== Uncharacterized protein (SSHG_03633), Streptomyces albus [D6B0J8] ==

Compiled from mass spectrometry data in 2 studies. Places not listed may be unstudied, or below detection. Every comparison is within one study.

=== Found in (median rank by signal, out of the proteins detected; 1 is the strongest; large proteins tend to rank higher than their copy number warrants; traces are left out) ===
cultured cells [#770 of 2200 (1 study)]

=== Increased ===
1 copy of CYP119 vs control strain without CYP119 — Streptomyces albus cultures grown in test tubes for 1 day — 1.7× (n=6)
3 copies of CYP119 vs control strain without CYP119 — Streptomyces albus cultures grown in test tubes for 1 day — 1.9× (n=6)